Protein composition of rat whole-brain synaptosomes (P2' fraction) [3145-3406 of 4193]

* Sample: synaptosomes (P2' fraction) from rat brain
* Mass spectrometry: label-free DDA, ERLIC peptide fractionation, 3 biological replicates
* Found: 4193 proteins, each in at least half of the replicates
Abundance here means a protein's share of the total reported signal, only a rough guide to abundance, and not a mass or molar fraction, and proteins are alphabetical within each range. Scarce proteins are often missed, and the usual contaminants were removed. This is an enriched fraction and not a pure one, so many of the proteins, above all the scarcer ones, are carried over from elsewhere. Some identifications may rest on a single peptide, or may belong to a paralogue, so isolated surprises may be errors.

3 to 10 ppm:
* 7420426K07Rik, Protein 7420426K07Rik [A0A0G2K4G9]
* Abhd17c, Alpha/beta hydrolase domain-containing protein 17C [B5DFK7]
* Acbd5, Acyl-CoA-binding domain-containing protein 5 [A0FKI7]
* Acsl4, Long-chain-fatty-acid--CoA ligase 4 [O35547]
* Acss2, Acyl-CoA synthetase short-chain family member 2 (Predicted) [G3V9U0]
* Adpgk, ADP-dependent glucokinase, isoform CRA_a [G3V784]
* Agfg2, Protein Agfg2 [A0A0G2K7G2]
* Alg5, Asparagine-linked glycosylation 5 homolog (Yeast, dolichyl-phosphate beta-glucosyltransferase), isoform CRA_a [Q4QQS6]
* Ankfy1, Protein Ankfy1 [D4A1J6]
* Ankrd44, Protein Ankrd44 [A0A0G2JWZ9]
* Ap1s2, Protein Ap1s2 [A0A0G2JXX9]
* Aplp1, Protein Aplp1 [F1LRS5]
* Apod, Apolipoprotein D [M0R4S2]
* Arhgap23, Protein Arhgap23 [F1M2D4]
* Arhgap25, Protein Arhgap25 [D3ZGL1]
* Arl6, ADP-ribosylation factor-like 6 (Predicted), isoform CRA_a [B1WC73]
* Asl, Argininosuccinate lyase [P20673]
* Atg7, Ubiquitin-like modifier-activating enzyme ATG7 [Q641Y5]
* Atxn2l, Atxn2l protein [B3DMA1]
* Babam2, BRISC and BRCA1-A complex member 2 [Q6P7Q1]
* Baiap3, Protein Baiap3 [F1LVS1]
* Bcap29, B-cell receptor-associated protein 29 [Q5XIU4]
* Becn1, Beclin-1 [Q91XJ1]
* Bmerb1, bMERB domain-containing protein 1 [Q5FVJ5]
* Bmpr2, Receptor protein serine/threonine kinase [F1LQC5]
* Bnip3, BCL2/adenovirus E1B 19 kDa-interacting protein 3 [Q9ET45]
* Bola3, Protein Bola3 [D3ZT98]
* Brd1, Bromodomain containing 1 (Predicted) [D3ZUW8]
* Brox, BRO1 domain-containing protein BROX [Q4V8K5]
* Bsdc1, Protein Bsdc1 [D4A3M7]
* Btbd11, Protein Btbd11 [D4AC89]
* Bzw1, eIF5-mimic protein 2 [Q6P7P5]
* C2cd5, Protein C2cd5 [D4A5B3]
* Camk1, Calcium/calmodulin-dependent protein kinase type 1 [Q63450]
* Car7, Carbonic anhydrase 7 [B2RZ61]
* Carm1, Histone-arginine methyltransferase CARM1 [Q4AE70]
* Ccdc144b, Protein Ccdc144b [A0A0G2K414]
* Ccdc90b, Coiled-coil domain-containing protein 90B, mitochondrial [Q4V897]
* Ccdc93, Coiled-coil domain-containing protein 93 [Q5BJT7]
* Ccs, Copper chaperone for superoxide dismutase [A0A0G2JSZ9]
* Cd38, ADP-ribosyl cyclase/cyclic ADP-ribose hydrolase 1 [Q64244]
* Cd44, CD44 antigen [O70509]
* Chid1, Chitinase domain-containing protein 1 [A0JPQ9]
* Chn2, Beta-chimaerin [A0A0G2JXD5]
* Cldn12, Protein Cldn12 [D4A8Y0]
* Clptm1, Cleft lip and palate associated transmembrane protein 1 [B2RYF6]
* Cmbl, Carboxymethylenebutenolidase homolog [Q7TP52]
* Cmip, Protein Cmip [A0A0G2JYB9]
* Cntn4, Contactin-4 [A0A0G2JVI9]
* Coq2, 4-hydroxybenzoate polyprenyltransferase, mitochondrial [G3V698]
* Cox14, Cytochrome c oxidase assembly protein COX14 [Q5XFV8]
* Cox20, Protein Cox20 [D3ZYU4]
* Crnkl1, Crooked neck-like protein 1 [A0A0G2K5Q2]
* Csnk1g1, Casein kinase I isoform gamma-1 [A0A0G2K7C4]
* Cul4a, Protein Cul4a [B2RYJ3]
* Cul4b, Cullin 4B (Predicted) [D3ZK73]
* Dcaf7, Protein Dcaf7 [B2RZ68]
* Dcxr, L-xylulose reductase [A0A0G2JT25]
* Ddc, Aromatic-L-amino-acid decarboxylase [D3ZMA5]
* Ddhd1, DDHD domain containing 1 [Q3ZAU5]
* Dennd5a, DENN domain-containing protein 5A [G3V7Q0]
* Dgkq, Diacylglycerol kinase theta [D3ZEY4]
* Dhrs7, Protein Dhrs7 [D4A0T8]
* Dnah6, Protein Dnah6 [F1LXT8]
* Dnajc13, Protein Dnajc13 [D3ZN27]
* Dock9, Dedicator of cytokinesis protein 9 [F1LSM8]
* Dut, Deoxyuridine 5'-triphosphate nucleotidohydrolase [P70583]
* Efnb2, Ephrin B2 [B2B9A9]
* Eftud1, Protein Eftud1 [D3ZXJ5]
* Eif1ax, Eukaryotic translation initiation factor 1A, Y-linked [B5DF60]
* Eif3i, Eukaryotic translation initiation factor 3 subunit I [M0RCH0]
* Eif6, Eukaryotic translation initiation factor 6 [Q3KRD8]
* Elp3, Protein Elp3 [D4ACM1]
* Emc8, ER membrane protein complex subunit 8 [Q5FVL2]
* Emd, Emd protein [Q6PCU4]
* Eml2, Echinoderm microtubule-associated protein-like 2 [Q6P6T4]
* Endog, Endonuclease G [Q3V5X8]
* Eri3, Protein Eri3 [M0R8C5]
* Ero1a, ERO1-like protein alpha [Q8R4A1]
* Evi5l, Protein Evi5l [D3ZXM4]
* Exoc6, Exocyst complex component 6 [F1M0F4]
* Fam120a, Protein Fam120a [D4AB03]
* Fam171b, Protein Fam171b [D3ZTG3]
* Fam91a1, Fam91a1 protein [B2RYP3]
* Fars2, Phenylalanine--tRNA ligase, mitochondrial [A0A0G2JV20]
* Farsa, Phenylalanine--tRNA ligase alpha subunit [Q505J8]
* Fau, Small ribosomal subunit protein eS30 [P62864]
* Fkbp5, FK506 binding protein 5 [Q5U2T9]
* Fmr1, Fragile X messenger ribonucleoprotein 1 [Q80WE1]
* Fry, Protein Fry [A0A096MKB4]
* Fubp1, Far upstream element-binding protein 1 [Q32PX7]
* Fxr1, Fragile X mental retardation syndrome-related protein 1 [A0A0G2JWD2]
* Gabarapl1, Gamma-aminobutyric acid receptor-associated protein-like 1 [Q0VGK0]
* Gabrd, Gamma-aminobutyric acid receptor subunit delta [P18506]
* Gjb6, Gap junction protein [Q6AZ42]
* Gle1, mRNA export factor GLE1 [Q4KLN4]
* Gmps, GMP synthase [glutamine-hydrolyzing] [Q4V7C6]
* Gosr2, Golgi SNAP receptor complex member 2 [O35165]
* Gpt2, Protein Gpt2 [A0A0G2JV84]
* Gpx1, Glutathione peroxidase [M0RAM5]
* Grik2, Glutamate receptor ionotropic, kainate 2 [P42260]
* Grm8, Metabotropic glutamate receptor 8 [F1LRA6]
* Hacd2, Protein Hacd2 [D3ZHG0]
* Hace1, E3 ubiquitin-protein ligase HACE1 [D3ZBM7]
* Hddc2, HD domain containing 2 (Predicted), isoform CRA_b [D3ZKT8]
* Hectd4, Protein Hectd4 [F1LZX5]
* Hsd11b1, 11-beta-hydroxysteroid dehydrogenase 1 [P16232]
* Hspa13, Heat shock 70 kDa protein 13 [A0A0G2K093]
* Iglon5, Protein Iglon5 [F1LVR0]
* Insr, Tyrosine-protein kinase receptor [F1LPL6]
* Ipo4, Importin 4 (Predicted), isoform CRA_b [D4A2D7]
* Islr2, Protein Islr2 [M0R4G0]
* Katnal1, Katanin p60 ATPase-containing subunit A-like 1 [Q5XIK7]
* Kcna2, Potassium voltage-gated channel subfamily A member 2 [P63142]
* Kcnc2, Voltage-gated potassium channel KCNC2 [P22462]
* Kcnd3, Potassium voltage-gated channel subfamily D member 3 [E9PSN1]
* Kcnj9, G protein-activated inward rectifier potassium channel 3 [Q63511]
* Kcnq2, Potassium voltage-gated channel subfamily KQT member 2 [F1M6X3]
* Kif19, Kinesin-like protein [D4A976]
* Kif3b, Kinesin-like protein [D3ZI07]
* Kifap3, Protein Kifap3 [D3ZWA5]
* Klhl22, Kelch-like protein 22 [D3ZZC3]
* Ktn1, Protein Ktn1 [D4A4Z9]
* Lgals1, Galectin-1 [P11762]
* Limch1, Protein Limch1 [F1M392]
* Lman2, Lman2 protein [B0BNG3]
* LOC100360654, Ribosomal protein L37 [D4A7Z2]
* LOC100910056, Protein LOC100910056 [M0R8V0]
* LOC100912478, Vacuolar ATPase assembly integral membrane protein Vma21 [D3ZM03]
* LOC102546764, Protein LOC102546764 [A0A0G2K2W2]
* LOC361635, Protein LOC361635 [A0A0G2JUM2]
* Lrfn1, Leucine rich repeat and fibronectin type III domain containing 1 (Predicted) [D4A5B8]
* Lurap1, Leucine rich adaptor protein 1 [D4A8G3]
* Lysmd2, LysM, putative peptidoglycan-binding, domain containing 2 [B2RZ41]
* Lzic, Protein LZIC [Q5PQN7]
* Magi3, Membrane-associated guanylate kinase, WW and PDZ domain-containing protein 3 [A0A0G2JUX7]
* Map3k12, Mitogen-activated protein kinase kinase kinase 12 [Q63796]
* Mcf2l, Guanine nucleotide exchange factor DBS [D4A7F3]
* Mdga2, MAM domain-containing glycosylphosphatidylinositol anchor protein 2 [A0A0H2UH93]
* Mgrn1, E3 ubiquitin-protein ligase MGRN1 [Q5XIQ4]
* Mrgpre, Mas-related G-protein coupled receptor member E [Q7TN40]
* Mrm3, Similar to putative RNA methyltransferase (Predicted) [D3ZQG0]
* Mrpl10, 39S ribosomal protein L10, mitochondrial [D3ZX69]
* Mrpl13, Mitochondrial ribosomal protein L13 [Q5XFW4]
* Mrpl19, Protein Mrpl19 [D4A4A9]
* Mrpl24, Large ribosomal subunit protein uL24m [Q66H47]
* Mrpl42, 28S ribosomal protein L42, mitochondrial [B5DEP4]
* Mrps18c, Mitochondrial ribosomal protein S18C (Predicted), isoform CRA_a [D4A4V1]
* Mrps21, Mitochondrial ribosomal protein S21 (Predicted), isoform CRA_a [B2RYT0]
* Mtif2, Protein Mtif2 [F7FDM3]
* Mtmr7, Protein Mtmr7 [A0A0G2K1P1]
* Mul1, Protein Mul1 [D4A1H7]
* Mxra7, Protein Mxra7 [M0RA39]
* Myo9a, Unconventional myosin-IXa [A0A0G2JXH4]
* Nars2, Protein Nars2 [A0A0G2K7D7]
* Ndel1, Nuclear distribution protein nudE-like 1 [Q78PB6]
* Necab1, N-terminal EF-hand calcium-binding protein 1 [Q9ESB5]
* Nek7, Serine/threonine-protein kinase Nek7 [D3ZBE5]
* Ngly1, Peptide-N(4)-(N-acetyl-beta-glucosaminyl)asparagine amidase [Q5XI55]
* Nkiras1, NFKB inhibitor interacting Ras-like 1 [B5DFJ1]
* Noct, Nocturnin [Q9ET55]
* Nt5c2, Cytosolic purine 5'-nucleotidase [D3ZMY7]
* Ntng1, Protein Ntng1 [F1LWK9]
* Nudt19, Acyl-coenzyme A diphosphatase NUDT19 [Q6AYD9]
* Ophn1, Oligophrenin-1 [P0CAX5]
* Otud7b, Protein Otud7b [D3ZH40]
* Pacs2, Protein Pacs2 [D3ZJG4]
* Pafah1b3, Platelet-activating factor acetylhydrolase IB subunit alpha1 [O35263]
* Parl, Rhomboid-like protein [F1LPN4]
* Pcdh7, Protein Pcdh7 [Q68HB8]
* Pcyox1l, Pcyox1l protein [B5DEI0]
* Pdcd10, Programmed cell death protein 10 [Q6NX65]
* Pde12, 2',5'-phosphodiesterase 12 [Q6AXQ5]
* Pde4a, 3',5'-cyclic-AMP phosphodiesterase 4A [P54748]
* Pde4dip, Myomegalin [A0A0G2JW66]
* Pdf, Peptide deformylase [F1LVY9]
* Pet100, Protein Pet100 [D3ZHD3]
* Phldb1, Pleckstrin homology-like domain family B member 1 [D3ZNS1]
* Pik3r4, Phosphoinositide 3-kinase regulatory subunit 4 [P0C0R5]
* Plppr2, Plasticity related protein 4, isoform CRA_b [F1LR33]
* Plxnc1, Protein Plxnc1 [D4A7M0]
* Pmm2, Phosphomannomutase [B5DF46]
* Pnkd, Protein Pnkd [D3ZXB0]
* Ppp1r11, E3 ubiquitin-protein ligase PPP1R11 [Q6MFY6]
* Ppp6r2, Protein Ppp6r2 [F1M6T6]
* Psmd5, Proteasome (Prosome, macropain) 26S subunit, non-ATPase, 5 (Predicted), isoform CRA_a [G3V8G2]
* Psme2, Proteasome activator complex subunit 2 [Q63798]
* Ptdss1, Phosphatidylserine synthase 1 [Q5PQL5]
* Ptgfrn, Prostaglandin F2 receptor negative regulator [F1M790]
* Qars1, Glutamine--tRNA ligase [Q66H61]
* Qrsl1, Glutamyl-tRNA(Gln) amidotransferase subunit A, mitochondrial [Q5FWT5]
* Rab33a, Protein Rab33a [D3ZCU8]
* Rasgrp2, RAS guanyl-releasing protein 2 [P0C643]
* Rcn1, Protein Rcn1 [D3ZUB0]
* RGD1309104, Protein RGD1309104 [D3ZU88]
* RGD1564138, Protein RGD1564138 [F1LYI5]
* RGD1564698, Protein RGD1564698 [F1LT36]
* Rhof, Protein Rhof [D3ZRB3]
* Rock1, Rho-associated protein kinase [D3ZN37]
* Rpl37a, Large ribosomal subunit protein eL43 [P61515]
* Rps29, Small ribosomal subunit protein uS14 [P62275]
* Rragc, Protein Rragc [Q0D2L6]
* Rtn4rl2, Reticulon-4 receptor-like 2 [Q80WD1]
* Scfd1, Sec1 family domain-containing protein 1 [Q62991]
* Scoc, Short coiled-coil protein [Q5RJZ6]
* Scyl1, N-terminal kinase-like protein [Q5M9F8]
* Sdk2, Protein Sdk2 [A0A0G2K999]
* Sec61a2, Protein Sec61a2 [A0A0U1RRQ7]
* Selt, Selenoprotein T [F8WFN1]
* Sez6l, Protein Sez6l [D4AD89]
* Sfxn4, Protein Sfxn4 [D3ZZX9]
* Slc43a2, Protein Slc43a2 [D3ZDC2]
* Slc9a3r2, Na(+)/H(+) exchange regulatory cofactor NHE-RF [G3V6D9]
* Smcr8, Protein Smcr8 [D3ZJR6]
* Sord, Sorbitol dehydrogenase [P27867]
* Spast, Spastin [A0A0G2K590]
* Spg20, Protein Spg20 [E9PT90]
* Stat3, Signal transducer and activator of transcription 3 [P52631]
* Strip2, Protein Strip2 [A0A0G2JT26]
* Stx17, Syntaxin-17 [Q9Z158]
* Syap1, Protein Syap1 [F7F350]
* Synrg, Synergin gamma [Q9JKC9]
* Tacc1, Protein Tacc1 [D4A927]
* Tbk1, Protein Tbk1 [D4A7D3]
* Thsd7a, Protein Thsd7a [F1MA97]
* Timmdc1, Complex I assembly factor TIMMDC1, mitochondrial [Q6AY94]
* Tmcc2, Protein Tmcc2 [D3ZE26]
* Tmed4, Protein Tmed4 [G3V6N2]
* Tmem178a, Transmembrane protein 178A [R9PXT5]
* Tmub1, Transmembrane and ubiquitin-like domain-containing protein 1 [Q53AQ4]
* Trappc1, Trafficking protein particle complex subunit 1 [Q2KMM2]
* Trnt1, Protein Trnt1 [Q4VBH2]
* Trpm3, Protein Trpm3 [F1LN45]
* Tsks, Testis-specific serine kinase substrate [A0A0H2UHX2]
* Ttc37, Protein Ttc37 [D3ZL50]
* Ttc9, Protein Ttc9 [D3ZS76]
* Ttc9b, Protein Ttc9b [D3ZTK0]
* Ttll12, Protein Ttll12 [D4A1Q9]
* Ttll13, Protein Ttll13 [B5DFD2]
* Tubg1, Tubulin gamma-1 chain [P83888]
* Uba6, Protein Uba6 [D4A8H3]
* Ubash3b, Protein Ubash3b [F1LV21]
* Ube3a, Protein Ube3a [A0A0G2JTH7]
* Ufd1, Ubiquitin recognition factor in ER-associated degradation protein 1 [Q9ES53]
* Umps, Protein Umps [Q4QQS7]
* Upf1, Protein Upf1 [F1LY19]
* Usp15, Ubiquitin carboxyl-terminal hydrolase 15 [A0A0A0MY07]
* Usp32, Protein Usp32 [D3ZBB7]
* Vars1, Valine--tRNA ligase [Q04462]
* Vkorc1l1, Vitamin K epoxide reductase complex subunit 1-like protein 1 [Q6TEK3]
* Vps33a, Vacuolar protein sorting-associated protein 33A [A0A0G2K5N1]
* Vps39, Protein Vps39 [E9PT04]
* Vps8, Protein Vps8 [D4A5F7]
* Wdr11, Protein Wdr11 [D3Z9L5]
* Wdr44, WD repeat-containing protein 44 [F1LSM3]
* Wdr61, WD repeat-containing protein 61 [A0A0G2K648]
* Wls, Protein wntless homolog [A0A0G2K645]
* Wnk1, Serine/threonine-protein kinase WNK1 [Q9JIH7]
* Wwp1, E3 ubiquitin-protein ligase [Q4V8H7]
* Yjefn3, Protein Yjefn3 [F1M695]
* Zmpste24, Protein Zmpste24 [D4A5K6]
* Zyx, Protein Zyx [D4A7U1]